Serylphenylalanine

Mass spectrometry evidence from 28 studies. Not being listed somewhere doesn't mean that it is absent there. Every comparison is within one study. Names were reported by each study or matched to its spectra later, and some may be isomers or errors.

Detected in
feces (Mus musculus) | 9 studies
feces (Homo sapiens) | 2 studies
feces (Rattus norvegicus) | 2 studies
plant tissue (Bassia scoparia) | 1 study
stool (Homo sapiens) | 1 study
MDA-MB-231 cells (Homo sapiens) | 1 study
scalp (Homo sapiens) | 1 study
red blood cells (Homo sapiens) | 1 study
lettuce (Lactuca sativa) | 1 study
small intestine contents (Mus musculus) | 1 study
small intestine (Mus musculus) | 1 study
spleen (Mus musculus) | 1 study
cecum (Mus musculus) | 1 study
colon (Mus musculus) | 1 study
duodenum (Mus musculus) | 1 study
ileum (Mus musculus) | 1 study
jejunum (Mus musculus) | 1 study
stomach (Mus musculus) | 1 study
large intestine (Mus musculus) | 1 study
hindbrain (Mus musculus) | 1 study
small intestine lumen (Mus sp.) | 1 study
cultured cells (Pseudomonas aeruginosa) | 1 study
tomato (Solanum lycopersicum) | 1 study
environmental samples (microbial community) | 1 study

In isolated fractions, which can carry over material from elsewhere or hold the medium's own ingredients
cultured cells, culture medium (Staphylococcus aureus) | 2 studies